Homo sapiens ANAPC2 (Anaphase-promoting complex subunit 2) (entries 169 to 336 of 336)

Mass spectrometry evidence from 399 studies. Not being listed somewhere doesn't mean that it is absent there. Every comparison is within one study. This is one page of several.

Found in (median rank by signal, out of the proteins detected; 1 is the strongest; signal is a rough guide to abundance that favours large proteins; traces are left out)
  bile duct [rank 3200 of 4600 (1 study)]
  OV81.2 cells [rank 4000 of 7200 (1 study)]
  KG-1a cells [rank 3700 of 6000 (1 study)]
  U1 cells (Homo sapiens with Human immunodeficiency virus 1) [rank 3800 of 6400 (1 study)]
  MIA PaCa-2 cells [rank 3900 of 6800 (5 studies, 2900 to 4100)]
  SW480 cells [rank 4200 of 7900 (5 studies, 3200 to 4600)]
  NB4 cells [rank 3700 of 6000 (1 study)]
  A549-ACE2 cells [rank 3800 of 6300 (1 study)]
  HepG2 cells [rank 4200 of 7800 (12 studies, middle half 3300 to 5000)]
  HEL92.1.7 cells [rank 3700 of 5800 (1 study)]
  U-937 cells [rank 3900 of 6400 (3 studies, 3600 to 4300)]
  pericytes [rank 3900 of 6500 (1 study)]
  NCI-H2030 cells [rank 4300 of 7900 (1 study)]
  SU.86.86 cells [rank 4300 of 7900 (1 study)]
  OCI-AML5 cells [rank 3700 of 5900 (1 study)]
  differentiated neural progenitor cells [rank 3700 of 5900 (1 study)]
  HAP1 cells [rank 4100 of 7000 (10 studies, middle half 3100 to 4600)]
  A375 cells [rank 4200 of 7400 (6 studies, 3400 to 5200)]
  UT-7 cells [rank 3700 of 5900 (1 study)]
  MCF10A cells [rank 4200 of 7400 (3 studies, 3300 to 4200)]
  BLM cells [rank 4300 of 7700 (1 study)]
  HT-29 cells [rank 4700 of 9100 (3 studies, 1300 to 5200)]
  lentoid bodies [rank 4600 of 8700 (1 study)]
  SK-N-BE(2) cells [rank 4000 of 6600 (2 studies, 3400 to 4500)]
  SK-N-BE(2) cells (Homo sapiens with Human alphaherpesvirus 3) [rank 3700 of 5600 (1 study)]
  ME-1 cells [rank 3700 of 5800 (1 study)]
  MOLT-4 cells [rank 3800 of 6100 (1 study)]
  UM-UC-3 cells [rank 3500 of 5200 (1 study)]
  NALM-6 cells [rank 4400 of 8100 (1 study)]
  SK-MEL-147 cells [rank 4400 of 8000 (1 study)]
  mobilized peripheral blood CD34+ cells [rank 4500 of 8300 (1 study)]
  cancer-associated fibroblasts [rank 3900 of 6400 (1 study)]
  pericytes (Homo sapiens with Human immunodeficiency virus 1 with Severe acute respiratory syndrome coronavirus 2) [rank 4000 of 6500 (1 study)]
  pancreatic cancer cells [rank 3900 of 6300 (3 studies, 1500 to 4000)]
  Huh7 cells (Homo sapiens with MERS coronavirus) [rank 4100 of 6900 (1 study)]
  NCI-H929 cells [rank 4600 of 8500 (1 study)]
  organotypic epidermis [rank 4100 of 6700 (1 study)]
  LPS141 cells [rank 4500 of 8200 (1 study)]
  A549-ACE2 cells (Homo sapiens with Severe acute respiratory syndrome coronavirus 2) [rank 4000 of 6300 (1 study)]
  AsPC-1 cells [rank 4100 of 6700 (1 study)]
  SK-BR-3 cells [rank 3700 of 5600 (1 study)]
  A549-hACE2 cells [rank 4100 of 6700 (1 study)]
  PL-21 cells [rank 3800 of 5700 (1 study)]
  NCI-H1568 cells [rank 4200 of 7200 (1 study)]
  pericytes (Homo sapiens with Severe acute respiratory syndrome coronavirus 2) [rank 4100 of 6500 (1 study)]
  PSN1 cells [rank 4800 of 8900 (1 study)]
  OCI-AML2 cells [rank 3900 of 6100 (1 study)]
  MEG-01 cells [rank 4300 of 7400 (1 study)]
  COR-L24 cells [rank 4700 of 8500 (1 study)]
  A549-hACE2 cells (Homo sapiens with Severe acute respiratory syndrome coronavirus 2) [rank 4100 of 6700 (1 study)]
  SNU-387 cells [rank 4000 of 6300 (2 studies, 2700 to 5400)]
  cancer cell lines [rank 4200 of 6900 (2 studies, 4100 to 4400)]
  WM239A cells [rank 4300 of 7100 (1 study)]
  T-ALL cells [rank 4400 of 7500 (1 study)]
  SEM cells [rank 4600 of 8100 (1 study)]
  HPAC cells [rank 4000 of 6100 (1 study)]
  H441 cells [rank 4500 of 7600 (1 study)]
  ovarian tumor [rank 4900 of 8900 (1 study)]
  pluripotent stem cells [rank 3900 of 5600 (1 study)]
  PC-3 cells [rank 4500 of 7500 (5 studies, 3500 to 6100)]
  hTERT RPE-1 cells [rank 4600 of 7800 (2 studies, 4400 to 4800)]
  leukemic stem/progenitor cells [rank 4600 of 7800 (1 study)]
  Calu-3 cells (Homo sapiens with Severe acute respiratory syndrome coronavirus 2) [rank 4500 of 7500 (2 studies, 4200 to 4900)]
  iPSC-derived neurons [rank 4700 of 8200 (2 studies, 4600 to 4900)]
  TIG-3 cells [rank 4300 of 6700 (1 study)]
  iPSC-derived cardiac cells [rank 4300 of 6800 (1 study)]
  foreskin fibroblasts [rank 4500 of 7200 (1 study)]
  SNU-423 cells [rank 4300 of 6600 (1 study)]
  patient-derived tumoroids [rank 4300 of 6600 (1 study)]
  embryoid bodies [rank 4500 of 7200 (1 study)]
  GSC456 glioblastoma stem cells [rank 4400 of 7000 (1 study)]
  HUVEC [rank 5000 of 8900 (2 studies, 4500 to 5500)]
  Calu-3 cells [rank 4600 of 7400 (2 studies, 4100 to 5000)]
  BE(2)-C cells [rank 4600 of 7400 (1 study)]
  Huh7 cells (Homo sapiens with SARS coronavirus) [rank 4200 of 6500 (1 study)]
  bone marrow plasma cells [rank 4100 of 5900 (1 study)]
  iPSC-derived cardiomyocytes [rank 5600 of 11000 (1 study)]
  Hep3B2.1-7 cells [rank 4300 of 6600 (1 study)]
  colon cancer cells [rank 4200 of 6100 (1 study)]
  A549 cells (Homo sapiens with Simian adenovirus Y25 with Severe acute respiratory syndrome coronavirus 2) [rank 4300 of 6400 (1 study)]
  SK-MEL-2 cells [rank 4500 of 6600 (1 study)]
  iPSC-derived dopaminergic neurons [rank 5200 of 8800 (1 study)]
  HaCaT cells (Homo sapiens with Human alphaherpesvirus 1) [rank 4600 of 6600 (1 study)]
  Merkel cell carcinoma xenograft tumor (Homo sapiens with Mus musculus) [rank 5900 of 11000 (1 study)]
  H1299 cells [rank 5000 of 7500 (2 studies, 4900 to 5100)]
  TT cells [rank 5200 of 8100 (1 study)]
  SaOS-2 cells [rank 4900 of 7000 (1 study)]
  EBC-1 cells [rank 4900 of 7100 (1 study)]
  Flp-In 293 cells [rank 5100 of 7700 (1 study)]
  endothelial colony forming cells [rank 5400 of 8300 (1 study)]
  OV231 cells [rank 5000 of 7200 (1 study)]
  medulloblastoma [rank 5400 of 8200 (1 study)]
  SW1463 cells [rank 5500 of 8600 (1 study)]
  medulloblastoma tumor [rank 5400 of 8300 (1 study)]
  cardiac endothelial cells [rank 5700 of 8400 (1 study)]
  aortic endothelial cells [rank 5800 of 8600 (1 study)]
  NCI-H660 cells [rank 6100 of 9500 (1 study)]
  brain endothelial cells [rank 5800 of 8500 (1 study)]
  kidney endothelial cells [rank 5800 of 8500 (1 study)]
  lung endothelial cells [rank 5900 of 8500 (1 study)]
  lung [rank 6300 of 9800 (2 studies, 5900 to 6700)]
  colorectal tumor [rank 6400 of 10000 (1 study)]
  iPSC-derived macrophages [rank 6200 of 9100 (1 study)]
  LNCaP cells [rank 6100 of 8800 (1 study)]
  prostate cancer cells [rank 6500 of 9600 (1 study)]

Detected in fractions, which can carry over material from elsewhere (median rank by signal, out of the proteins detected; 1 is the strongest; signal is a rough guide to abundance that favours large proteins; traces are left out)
  HEK293 cells, chromatin [rank 680 of 4500 (1 study)]
  Jurkat cells, extracellular vesicles [rank 1100 of 3600 (1 study)]

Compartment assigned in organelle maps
  nucleus [U2OS cells, NCI-H727 cells]
  cytosol [NCI-H1975 cells]
  nucleus/chromatin [U2OS cells]

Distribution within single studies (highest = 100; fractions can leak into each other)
  RKO cells 100, induced pluripotent stem cells 51, HT-29 cells 27
  MM6 cells 100, MM1 cells 88, ML-2 cells 86, THP-1 cells 83, down to SET-2 cells 27
  KYSE-270 cells 100, SU.86.86 cells 46, COR-L24 cells 44, TT cells 27
  MIA PaCa-2 cells 100, AsPC-1 cells 54, HPAC cells 52, Panc 10.05 cells 25, down to PANC-1 cells 16
  fractions of neural stem cells: nucleus 100, whole 38, cytosol 26

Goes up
  osteogenic induction for 14 days vs growth medium (day 0), mock control cells, in human ASC/TERT1 adipose-derived mesenchymal stem cells carrying an empty vector: 1.9x (n=3)
  EBV infection (4 days) vs uninfected, in primary B cells isolated from human peripheral blood and cultured: 1.9x (n=3)
  EBV infection (7 days) vs uninfected, in primary B cells isolated from human peripheral blood and cultured: 1.9x (n=3)
  EBV infection (14 days) vs uninfected, in primary B cells isolated from human peripheral blood and cultured: 1.9x (n=3)
  EBV infection (28 days) vs uninfected, in primary B cells isolated from human peripheral blood and cultured: 1.9x (n=3)
  passage 0 vs day 17 of differentiation, in human induced pluripotent stem cells differentiated into keratinocytes in culture: 1.6x (n=5)
  48 h after enzymatic dissociation vs undissociated monolayer, in human induced pluripotent stem cell-derived retinal pigment epithelium monolayers: 1.4x (n=3)

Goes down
  SARS-CoV infection vs mock, both vehicle-treated, in primary normal human bronchial epithelial cells (NHBE) grown in culture: quantified only in mock vehicle (n=6)
  STIL vs FOXJ1-negative epithelium, in laser-microdissected epithelial cells from human fallopian tube lesions and high-grade serous carcinoma: 1.7x (n=8)
  p53 signature vs FOXJ1-negative epithelium, in laser-microdissected epithelial cells from human fallopian tube lesions and high-grade serous carcinoma: 1.6x (n=5)
  5 µM FRB44 vs untreated, in patient-derived GNS166 glioma stem cells cultured as adherent neural stem cell cultures: 1.6x (n=4)
  indisulam (24 h) vs DMSO, in human HCT116 cells: 1.5x (n=6)
  chronic heat stress 39 °C for 1 day vs 37 °C, Hsp90β knockout, in human HEK293T cells: 1.5x (n=3)
  Zika virus infection vs mock, in empty-vector control cells, in human Huh7.5 hepatoma cells transduced with lentivirus: 2.2x (n=4)
  DMAG-17 (3 days) vs untreated, in proliferative early-passage human IMR90 lung fibroblasts: 2x (n=3)
  induced hepatocytes vs iPSCs, both control, in induced hepatocytes differentiated from human iPSCs in culture vs human induced pluripotent stem cells: 2.4x (n=5)
  day 7 of neuronal induction vs undifferentiated iPSCs, in human iPSC-derived cells carrying doxycycline-inducible NGN2, cultured feeder-free: 1.5x (n=3)
  day 7 of neuronal differentiation vs undifferentiated iPSCs, in human KOLF2.1J iPSCs differentiated into neurons in culture: 1.6x (n=5)
  day 14 of neuronal differentiation vs undifferentiated iPSCs, in human KOLF2.1J iPSCs differentiated into neurons in culture: 2x (n=5)
  day 21 of neuronal differentiation vs undifferentiated iPSCs, in human KOLF2.1J iPSCs differentiated into neurons in culture: 1.6x (n=5)
  day 28 of neuronal differentiation vs undifferentiated iPSCs, in human KOLF2.1J iPSCs differentiated into neurons in culture: 1.5x (n=5)
  basal-out suspension culture vs Matrigel culture, both in differentiation medium for 6 days, in human jejunal enteroids derived from adult stem cells: 2.7x (n=4)
  LNCaP prostate cancer cells vs benign RWPE-1 cells, both in MEM, in human LNCaP prostate cancer cells vs human RWPE-1 benign prostate epithelial cells: 1.5x (n=3)
  day 15 of differentiation vs day 0, wild type, in human LUHMES cells differentiated towards neurons in culture: 2.2x (n=3)
  radioresistant vs parental (radiosensitive), in human MDA-MB-231 triple-negative breast cancer cells: 1.8x (n=3)
  day 59 duct-like organoids vs day 13 pancreatic progenitors, in pancreatic cells differentiated in vitro from human embryonic stem cell line HUES8: 1.5x (n=3)
  FT671 vs DMSO, undifferentiated, in human SH-SY5Y neuroblastoma cells: 1.9x (n=3)
  500 nM decitabine vs untreated, in human SKOV3-IP1 ovarian cancer cells: 3.6x (n=3)
  temozolomide for 6 days vs untreated, in human U251 glioblastoma cells under continuous temozolomide treatment: 1.6x (n=5)
  aging vs control, in human WI-38 fibroblast cells: 1.4x

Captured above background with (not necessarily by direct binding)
  anti-IGF2BP3 pull-down vs control IgG, DMSO vehicle, in anti-IGF2BP3 or control IgG immunoprecipitates from human HCT116 cells: 20x (n=3)
  anti-IGF2BP3 pull-down vs control IgG, tunicamycin, in anti-IGF2BP3 or control IgG immunoprecipitates from human HCT116 cells: 27x (n=3)
  anti-IGF2BP3 pull-down with RNase wash vs control IgG, DMSO vehicle, in anti-IGF2BP3 or control IgG immunoprecipitates from human HCT116 cells: 35x (n=3)
  YAP1 antibody IP in parental cells vs YAP1 antibody IP in YAP1 knockout cells, in endogenous immunopurifications from human HEK293A cells: 3.7x (n=3)
  H1.2 pull-down vs empty beads, in Strep-Tactin pull-downs from human HEK293T cell lysate: 240x (n=3)
  Flag-UBL3 pull-down vs Flag empty vector, in anti-FLAG pull-downs from human MDA-MB-231 cells: quantified only in Flag-UBL3 (n=3)
  TurboID-TRIM52 pull-down vs TurboID-EGFP pull-down, both with epoxomicin, in streptavidin pull-downs of biotinylated proteins from human RKO cells expressing TurboID-TRIM52 vs streptavidin pull-downs of biotinylated proteins from human RKO cells expressing TurboID-EGFP: 3.2x (n=3)
  RPA70 pull-down vs IgG control, in anti-RPA70 immunoprecipitates from FACS-sorted G1-phase human U-2 OS FUCCI cells vs anti-IgG control immunoprecipitates from FACS-sorted G1-phase human U-2 OS FUCCI cells: quantified only in RPA70 IP (n=4)

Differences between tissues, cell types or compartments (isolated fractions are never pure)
  nuclear vs cytoplasmic fraction, mock-infected, in Homo sapiens foreskin fibroblasts: 3.8x higher (n=3)
  HepG2 cells vs PH5CH hepatocytes, in Homo sapiens: 1.7x higher (n=3)
  liver sinusoidal endothelial cells vs hepatocytes, in Homo sapiens: 2.5x higher (n=3)
  MoVes vs small EVs, in extracellular vesicles from human MDA-MB-231 breast cancer cells: 1.6x lower (n=3)
  nucleus vs whole cell input, in human neural stem cells: 2.5x higher (n=4)
  nucleus vs cytosol, in human neural stem cells: 3.3x higher (n=4)
  RKO cells vs iPSCs, in Homo sapiens: 1.9x higher (n=3)

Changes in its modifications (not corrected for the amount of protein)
  S218 phosphorylation (Q9UJX6): 10% serum (10 min) vs untreated, in human BT-474 cells: 4.3x lower (n=4)
  S218 phosphorylation (Q9UJX6): 10% serum (10 min) vs untreated, in human cardiac myocytes (HCM) in culture: 14x lower (n=4)
  S218 phosphorylation (Q9UJX6): 10% serum (10 min) vs untreated, in human DLD-1 cells: 2x lower (n=4)
  S218 phosphorylation (Q9UJX6): 10% serum (10 min) vs untreated, in human HaCaT cells: 2.9x lower (n=4)
  S218 phosphorylation (Q9UJX6): 10% serum (10 min) vs untreated, in human ML-1 cells: 3.3x lower (n=4)
  S218 phosphorylation (Q9UJX6): cisplatin for 24 h vs untreated, V5 control cells, in human OVCAR5 ovarian cancer cells: quantified only in V5 untreated (n=4)
  S470 phosphorylation (Q9UJX6): hypoxia and glucose deprivation vs normoxia and glucose-replete, in human 5637 bladder cancer cells: quantified only in 5637 normoxia (n=3)
  S499 phosphorylation (Q9UJX6): 10% serum (10 min) vs untreated, in human DLD-1 cells: 4.3x higher (n=4)